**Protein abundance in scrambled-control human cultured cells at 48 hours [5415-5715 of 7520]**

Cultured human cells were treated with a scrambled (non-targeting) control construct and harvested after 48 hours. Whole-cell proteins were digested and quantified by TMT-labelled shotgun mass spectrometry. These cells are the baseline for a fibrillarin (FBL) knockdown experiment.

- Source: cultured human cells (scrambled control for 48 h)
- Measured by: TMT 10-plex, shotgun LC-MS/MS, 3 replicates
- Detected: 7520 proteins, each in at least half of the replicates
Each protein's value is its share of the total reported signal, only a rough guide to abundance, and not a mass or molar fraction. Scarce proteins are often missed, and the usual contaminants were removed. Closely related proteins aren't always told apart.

rank	gene name	name	share (ppm)
5415	SMARCD1	SWI/SNF-related matrix-associated actin-dependent regulator of chromatin subfamily D member 1	3.9
5416	ARRDC3	Arrestin domain-containing protein 3	3.9
5417	NRBP1	Nuclear receptor-binding protein	3.9
5418	FBXL20	F-box/LRR-repeat protein 20	3.9
5419	GATB	Glutamyl-tRNA(Gln) amidotransferase subunit B, mitochondrial	3.9
5420	CAPN5	Calpain-5	3.9
5421	USP40	Ubiquitin carboxyl-terminal hydrolase 40	3.9
5422	CCNL2	Cyclin-L2	3.9
5423	NHLRC3	NHL repeat-containing protein 3	3.9
5424	TPD52	Tumor protein D52	3.9
5425	BCAM	Basal cell adhesion molecule	3.9
5426	TAF6	Transcription initiation factor TFIID subunit 6	3.9
5427	CD68	Macrosialin	3.9
5428	SLFN5	Schlafen family member 5	3.9
5429	BMPR2	Bone morphogenetic protein receptor type-2	3.9
5430	BRD9	Bromodomain-containing protein 9	3.9
5431	NUDT2	Bis(5'-nucleosyl)-tetraphosphatase [asymmetrical]	3.9
5432	SP1	Transcription factor Sp1	3.9
5433	PPP6R2	Serine/threonine-protein phosphatase 6 regulatory subunit 2	3.9
5434	FYTTD1	UAP56-interacting factor	3.8
5435	CWC25	Pre-mRNA-splicing factor CWC25 homolog	3.8
5436	BRAP	BRCA1-associated protein	3.8
5437	AKNA	Microtubule organization protein AKNA	3.8
5438	FBXW11	F-box/WD repeat-containing protein 11	3.8
5439	UTP3	Something about silencing protein 10	3.8
5440	TRAPPC2L	Trafficking protein particle complex subunit 2-like protein	3.8
5441	SLAMF7	SLAM family member 7	3.8
5442	DHFR	Dihydrofolate reductase	3.8
5443	RBL1	Retinoblastoma-like protein 1	3.8
5444	NOL12	Nucleolar protein 12	3.8
5445	DPP8	Dipeptidyl peptidase 8	3.8
5446	ZNF280C	Zinc finger protein 280C	3.8
5447	WASF1	Actin-binding protein WASF1	3.8
5448	FRMD4A	FERM domain-containing protein 4A	3.8
5449	SEPSECS	O-phosphoseryl-tRNA(Sec) selenium transferase	3.8
5450	PABPC4L	Polyadenylate-binding protein 4-like	3.8
5451	PTGR3	Prostaglandin reductase 3	3.8
5452	FZD7	Frizzled-7	3.8
5453	ATP5PF	ATP synthase peripheral stalk subunit F6, mitochondrial	3.8
5454	BTN3A1	Butyrophilin subfamily 3 member A1	3.8
5455	CLIC3	Chloride intracellular channel protein 3	3.8
5456	CNOT10	CCR4-NOT transcription complex subunit 10	3.8
5457	MGRN1	E3 ubiquitin-protein ligase MGRN1	3.8
5458	HECTD4	Probable E3 ubiquitin-protein ligase HECTD4	3.8
5459	SLC12A9	Solute carrier family 12 member 9	3.8
5460	NVL	Nuclear valosin-containing protein-like	3.8
5461	AP4E1	AP-4 complex subunit epsilon-1	3.8
5462	KDM5C	Lysine-specific demethylase 5C	3.8
5463	CASC3	Protein CASC3	3.8
5464	MAP3K2	Mitogen-activated protein kinase kinase kinase 2	3.8
5465	AHR	Aryl hydrocarbon receptor	3.8
5466	CD40	Tumor necrosis factor receptor superfamily member 5	3.8
5467	ASMTL	Probable bifunctional dTTP/UTP pyrophosphatase/methyltransferase protein	3.8
5468	INTS12	Integrator complex subunit 12	3.8
5469	DROSHA	Ribonuclease 3	3.8
5470	FAM83H	Protein FAM83H	3.8
5471	MON1B	Vacuolar fusion protein MON1 homolog B	3.8
5472	GM2A	Ganglioside GM2 activator	3.8
5473	PEX5	Peroxisomal targeting signal 1 receptor	3.8
5474	PCDHGC3	Protocadherin gamma-C3	3.8
5475	MSI1	RNA-binding protein Musashi homolog 1	3.8
5476	MSI2	RNA-binding protein Musashi homolog 2	3.8
5477	PHLDA2	Pleckstrin homology-like domain family A member 2	3.8
5478	CBX8	Chromobox protein homolog 8	3.8
5479	BAIAP2L1	BAR/IMD domain-containing adapter protein 2-like 1	3.8
5480	XPNPEP3	Xaa-Pro aminopeptidase 3	3.7
5481	ZNHIT6	Box C/D snoRNA protein 1	3.7
5482	POLR1D	DNA-directed RNA polymerases I and III subunit RPAC2	3.7
5483	NDUFAF3	NADH dehydrogenase [ubiquinone] 1 alpha subcomplex assembly factor 3	3.7
5484	ABRACL	Costars family protein ABRACL	3.7
5485	ZC3H3	Zinc finger CCCH domain-containing protein 3	3.7
5486	MAST4	Microtubule-associated serine/threonine-protein kinase 4	3.7
5487	TMEM9B	Transmembrane protein 9B	3.7
5488	USP28	Ubiquitin carboxyl-terminal hydrolase 28	3.7
5489	EEF2K	Eukaryotic elongation factor 2 kinase	3.7
5490	ACP6	Lysophosphatidic acid phosphatase type 6	3.7
5491	RALGPS2	Ras-specific guanine nucleotide-releasing factor RalGPS2	3.7
5492	DGKH	Diacylglycerol kinase eta	3.7
5493	ZFAND3	AN1-type zinc finger protein 3	3.7
5494	TRADD	Tumor necrosis factor receptor type 1-associated DEATH domain protein	3.7
5495	PRCP	Lysosomal Pro-X carboxypeptidase	3.7
5496	XIAP	E3 ubiquitin-protein ligase XIAP	3.7
5497	BLTP2	Bridge-like lipid transfer protein family member 2	3.7
5498	ZDHHC13	Palmitoyltransferase ZDHHC13	3.7
5499	KCTD20	BTB/POZ domain-containing protein KCTD20	3.7
5500	SLC6A6	Sodium- and chloride-dependent taurine transporter	3.7
5501	THOC6	THO complex subunit 6	3.7
5502	MED20	Mediator of RNA polymerase II transcription subunit 20	3.7
5503	MYO5B	Unconventional myosin-Vb	3.7
5504	LPGAT1	Acyl-CoA:lysophosphatidylglycerol acyltransferase 1	3.7
5505	ADRB2	Beta-2 adrenergic receptor	3.7
5506	GBP2	Guanylate-binding protein 2	3.7
5507	KIFC3	Kinesin-like protein KIFC3	3.7
5508	DPYD	Dihydropyrimidine dehydrogenase [NADP(+)]	3.7
5509	PLEKHM2	Pleckstrin homology domain-containing family M member 2	3.7
5510	LZTS2	Leucine zipper putative tumor suppressor 2	3.7
5511	POMP	Proteasome maturation protein	3.7
5512	FBXL2	F-box/LRR-repeat protein 2	3.7
5513	GPCPD1	Glycerophosphocholine phosphodiesterase GPCPD1	3.7
5514	MRPS17	Small ribosomal subunit protein uS17m	3.6
5515	CENPV	Centromere protein V	3.6
5516	MTERF3	Transcription termination factor 3, mitochondrial	3.6
5517	SKA1	SKA complex subunit 1	3.6
5518	ELP5	Elongator complex protein 5	3.6
5519	SOS1	Son of sevenless homolog 1	3.6
5520	RNASEH1	Ribonuclease H1	3.6
5521	ZBTB1	Zinc finger and BTB domain-containing protein 1	3.6
5522	AGR2	Anterior gradient protein 2 homolog	3.6
5523	ARAP3	Arf-GAP with Rho-GAP domain, ANK repeat and PH domain-containing protein 3	3.6
5524	MEN1	Menin	3.6
5525	VAV2	Guanine nucleotide exchange factor VAV2	3.6
5526	ANO6	Anoctamin-6	3.6
5527	NCAPH2	Condensin-2 complex subunit H2	3.6
5528	NEURL4	Neuralized-like protein 4	3.6
5529	RBKS	Ribokinase	3.6
5530	TSPAN15	Tetraspanin-15	3.6
5531	FAM177A1	Protein FAM177A1	3.6
5532	SOWAHC	Ankyrin repeat domain-containing protein SOWAHC	3.6
5533	LACC1	Purine nucleoside phosphorylase LACC1	3.6
5534	TSEN54	tRNA-splicing endonuclease subunit Sen54	3.6
5535	CHRAC1	Chromatin accessibility complex protein 1	3.6
5536	CDH2	Cadherin-2	3.6
5537	KLHDC3	Kelch domain-containing protein 3	3.6
5538	VMA22	Vacuolar ATPase assembly protein VMA22	3.6
5539	GATA6	Transcription factor GATA-6	3.6
5540	SPTY2D1	Protein SPT2 homolog	3.6
5541	GCSH	Glycine cleavage system H protein, mitochondrial	3.6
5542	HSDL1	Inactive hydroxysteroid dehydrogenase-like protein 1	3.6
5543	CA2	Carbonic anhydrase 2	3.6
5544	COG7	Conserved oligomeric Golgi complex subunit 7	3.6
5545	LYRM4	LYR motif-containing protein 4	3.6
5546	MKLN1	Muskelin	3.5
5547	ZNF346	Zinc finger protein 346	3.5
5548	ZDHHC8	Palmitoyltransferase ZDHHC8	3.5
5549	GMEB1	Glucocorticoid modulatory element-binding protein 1	3.5
5550	POLA1	DNA polymerase alpha catalytic subunit	3.5
5551	DDR1	Epithelial discoidin domain-containing receptor 1	3.5
5552	ITFG2	KICSTOR complex protein ITFG2	3.5
5553	MRPL18	Large ribosomal subunit protein uL18m	3.5
5554	CCDC90B	Coiled-coil domain-containing protein 90B, mitochondrial	3.5
5555	TIMELESS	Protein timeless homolog	3.5
5556	FAT4	Protocadherin Fat 4	3.5
5557	SLC5A6	Sodium-dependent multivitamin transporter	3.5
5558	FGD6	FYVE, RhoGEF and PH domain-containing protein 6	3.5
5559	ZYG11B	Protein zyg-11 homolog B	3.5
5560	CRTC2	CREB-regulated transcription coactivator 2	3.5
5561	DYRK1A	Dual specificity tyrosine-phosphorylation-regulated kinase 1A	3.5
5562	TOMM22	Mitochondrial import receptor subunit TOM22 homolog	3.5
5563	PRKD3	Serine/threonine-protein kinase D3	3.5
5564	CCDC167	Coiled-coil domain-containing protein 167	3.5
5565	RANBP10	Ran-binding protein 10	3.5
5566	APBA3	Amyloid-beta A4 precursor protein-binding family A member 3	3.5
5567	AKT3	RAC-gamma serine/threonine-protein kinase	3.5
5568	MTMR3	Phosphatidylinositol-3,5-bisphosphate 3-phosphatase MTMR3	3.5
5569	MRM2	rRNA methyltransferase 2, mitochondrial	3.5
5570	FBRS	Probable fibrosin-1	3.5
5571	WWC2	Protein WWC2	3.5
5572	TMEM209	Transmembrane protein 209	3.5
5573	PDSS2	All trans-polyprenyl-diphosphate synthase PDSS2	3.5
5574	CNOT4	CCR4-NOT transcription complex subunit 4	3.4
5575	UBE2J1	Ubiquitin-conjugating enzyme E2 J1	3.4
5576	TMCO6	Transmembrane and coiled-coil domain-containing protein 6	3.4
5577	SZRD1	SUZ RNA-binding domain-containing	3.4
5578	SLC7A6OS	Probable RNA polymerase II nuclear localization protein SLC7A6OS	3.4
5579	NFYC	Nuclear transcription factor Y subunit gamma	3.4
5580	PKD2	Polycystin-2	3.4
5581	SWSAP1	ATPase SWSAP1	3.4
5582	THADA	tRNA (32-2'-O)-methyltransferase regulator THADA	3.4
5583	ENTPD3	Ectonucleoside triphosphate diphosphohydrolase 3	3.4
5584	AGPAT3	1-acyl-sn-glycerol-3-phosphate acyltransferase gamma	3.4
5585	COQ10B	Coenzyme Q-binding protein COQ10 homolog B, mitochondrial	3.4
5586	CDCA7L	Cell division cycle-associated 7-like protein	3.4
5587	FOXA2	Hepatocyte nuclear factor 3-beta	3.4
5588	HPF1	Histone PARylation factor 1	3.4
5589	ABLIM3	Actin-binding LIM protein 3	3.4
5590	ATAT1	Alpha-tubulin N-acetyltransferase 1	3.4
5591	WDR20	WD repeat-containing protein 20	3.4
5592	SPPL2A	Signal peptide peptidase-like 2A	3.4
5593	ARHGEF26	Rho guanine nucleotide exchange factor 26	3.4
5594	CERS6	Ceramide synthase 6	3.4
5595	RPS6KB1	Ribosomal protein S6 kinase beta-1	3.4
5596	GPR107	Protein GPR107	3.4
5597	FAM76B	Protein FAM76B	3.4
5598	GLE1	mRNA export factor GLE1	3.4
5599	SP140	Nuclear body protein SP140	3.4
5600	MTSS2	Protein MTSS 2	3.4
5601	OGFOD3	2-oxoglutarate and iron-dependent oxygenase domain-containing protein 3	3.4
5602	GK	Glycerol kinase	3.4
5603	TFB1M	Dimethyladenosine transferase 1, mitochondrial	3.4
5604	PIK3CD	Phosphatidylinositol 4,5-bisphosphate 3-kinase catalytic subunit delta isoform	3.4
5605	ZFYVE1	Zinc finger FYVE domain-containing protein 1	3.4
5606	CLK3	Dual specificity protein kinase CLK3	3.4
5607	INO80	Chromatin-remodeling ATPase INO80	3.4
5608	ARL6	ADP-ribosylation factor-like protein 6	3.4
5609	AKAP10	A-kinase anchor protein 10, mitochondrial	3.3
5610	NABP1	SOSS complex subunit B2	3.3
5611	ABHD5	1-acylglycerol-3-phosphate O-acyltransferase ABHD5	3.3
5612	DIP2C	Disco-interacting protein 2 homolog C	3.3
5613	SLC67A1	Solute carrier family 67 member A1	3.3
5614	BTRC	F-box/WD repeat-containing protein 1A	3.3
5615	NUDT16	U8 snoRNA-decapping enzyme	3.3
5616	PUS3	tRNA pseudouridine(38/39) synthase	3.3
5617	RC3H1	Roquin-1	3.3
5618	PUS7L	Pseudouridylate synthase PUS7L	3.3
5619	ZMYM1	Zinc finger MYM-type protein 1	3.3
5620	KMT2B	Histone-lysine N-methyltransferase 2B	3.3
5621	ARHGAP42	Rho GTPase-activating protein 42	3.3
5622	ARHGAP22	Rho GTPase-activating protein 22	3.3
5623	ALKBH4	Alpha-ketoglutarate-dependent dioxygenase alkB homolog 4	3.3
5624	ERCC8	DNA excision repair protein ERCC-8	3.3
5625	TRNAU1AP	tRNA selenocysteine 1-associated protein 1	3.3
5626	STARD10	START domain-containing protein 10	3.3
5627	LRP6	Low-density lipoprotein receptor-related protein 6	3.3
5628	NUBP1	Cytosolic Fe-S cluster assembly factor NUBP1	3.3
5629	SDR16C5	Epidermal retinol dehydrogenase 2	3.3
5630	BET1L	BET1-like protein	3.3
5631	ENC1	Ectoderm-neural cortex protein 1	3.3
5632	HAUS4	HAUS augmin-like complex subunit 4	3.3
5633	TOPBP1	DNA topoisomerase 2-binding protein 1	3.3
5634	NRP2	Neuropilin-2	3.2
5635	MAGED1	Melanoma-associated antigen D1	3.2
5636	FBXL8	F-box/LRR-repeat protein 8	3.2
5637	CNST	Consortin	3.2
5638	APOOL	MICOS complex subunit MIC27	3.2
5639	SULT1A3	Sulfotransferase 1A3	3.2
5640	BRF1	Transcription factor IIIB 90 kDa subunit	3.2
5641	DENND6A	Protein DENND6A	3.2
5642	ENOSF1	Mitochondrial enolase superfamily member 1	3.2
5643	UHRF2	E3 ubiquitin-protein ligase UHRF2	3.2
5644	FAM234A	Protein FAM234A	3.2
5645	ANAPC5	Anaphase-promoting complex subunit 5	3.2
5646	RCC1L	RCC1-like G exchanging factor-like protein	3.2
5647	SLC37A4	Glucose-6-phosphate exchanger SLC37A4	3.2
5648	PISD	Phosphatidylserine decarboxylase proenzyme, mitochondrial	3.2
5649	VARS2	Valine--tRNA ligase, mitochondrial	3.2
5650	GMFG	Glia maturation factor gamma	3.2
5651	BLTP3A	Bridge-like lipid transfer protein family member 3A	3.2
5652	B3GALT6	Beta-1,3-galactosyltransferase 6	3.2
5653	GALM	Galactose mutarotase	3.2
5654	SH2D4A	SH2 domain-containing protein 4A	3.2
5655	HBEGF	Proheparin-binding EGF-like growth factor	3.2
5656	KMT2D	Histone-lysine N-methyltransferase 2D	3.2
5657	ZNF512	Zinc finger protein 512	3.2
5658	GUSB	Beta-glucuronidase	3.2
5659	SIRT5	NAD-dependent protein deacylase sirtuin-5, mitochondrial	3.2
5660	DCAF1	DDB1- and CUL4-associated factor 1	3.2
5661	MAPK12	Mitogen-activated protein kinase 12	3.2
5662	ZC3HAV1L	Zinc finger CCCH-type antiviral protein 1-like	3.2
5663	EMC4	ER membrane protein complex subunit 4	3.2
5664	UBIAD1	UbiA prenyltransferase domain-containing protein 1	3.1
5665	WDR13	WD repeat-containing protein 13	3.1
5666	RSBN1	Lysine-specific demethylase 9	3.1
5667	BACE1	Beta-secretase 1	3.1
5668	BRI3BP	BRI3-binding protein	3.1
5669	DENND4C	DENN domain-containing protein 4C	3.1
5670	TENT4B	Terminal nucleotidyltransferase 4B	3.1
5671	RLF	Zinc finger protein Rlf	3.1
5672	NDUFB7	NADH dehydrogenase [ubiquinone] 1 beta subcomplex subunit 7	3.1
5673	CAV2	Caveolin-2	3.1
5674	TMPPE	Transmembrane protein with metallophosphoesterase domain	3.1
5675	SNX24	Sorting nexin-24	3.1
5676	POMK	Protein O-mannose kinase	3.1
5677	REEP6	Receptor expression-enhancing protein 6	3.1
5678	TBC1D2B	TBC1 domain family member 2B	3.1
5679	POLG2	DNA polymerase subunit gamma-2	3.1
5680	TAF5	Transcription initiation factor TFIID subunit 5	3.1
5681	C1orf50	Uncharacterized protein C1orf50	3.1
5682	OTULINL	Inactive ubiquitin thioesterase OTULINL	3.1
5683	AGPAT2	1-acyl-sn-glycerol-3-phosphate acyltransferase beta	3.1
5684	WDTC1	WD and tetratricopeptide repeats protein 1	3.1
5685	FUCA2	Plasma alpha-L-fucosidase	3.1
5686	CENPC	Centromere protein C	3.1
5687	SGSH	N-sulphoglucosamine sulphohydrolase	3.1
5688	FBXO11	F-box only protein 11	3.1
5689	PHC3	Polyhomeotic-like protein 3	3.1
5690	NUP42	Nucleoporin NUP42	3.1
5691	MASTL	Serine/threonine-protein kinase greatwall	3.1
5692	HECW2	E3 ubiquitin-protein ligase HECW2	3.1
5693	TCP11L1	T-complex protein 11-like protein 1	3.1
5694	NLRP2	NACHT, LRR and PYD domains-containing protein 2	3.1
5695	APPL2	DCC-interacting protein 13-beta	3.1
5696	KGD4	Alpha-ketoglutarate dehydrogenase component 4	3
5697	ZMIZ2	Zinc finger MIZ domain-containing protein 2	3
5698	TMUB1	Transmembrane and ubiquitin-like domain-containing protein 1	3
5699	CETN3	Centrin-3	3
5700	SH2D3A	SH2 domain-containing protein 3A	3
5701	INPP5F	Phosphatidylinositide phosphatase SAC2	3
5702	MAZ	Myc-associated zinc finger protein	3
5703	TNIP2	TNFAIP3-interacting protein 2	3
5704	CRACR2A	EF-hand calcium-binding domain-containing protein 4B	3
5705	COMMD6	COMM domain-containing protein 6	3
5706	GPN3	GPN-loop GTPase 3	3
5707	OAF	Out at first protein homolog	3
5708	ACTR6	Actin-related protein 6	3
5709	CENPI	Centromere protein I	3
5710	RNF24	RING finger protein 24	3
5711	RNF19A	E3 ubiquitin-protein ligase RNF19A	3
5712	FAM8A1	Protein FAM8A1	3
5713	TRIM44	Tripartite motif-containing protein 44	3
5714	GPS2	G protein pathway suppressor 2	3
5715	VPS13B	Intermembrane lipid transfer protein VPS13B	3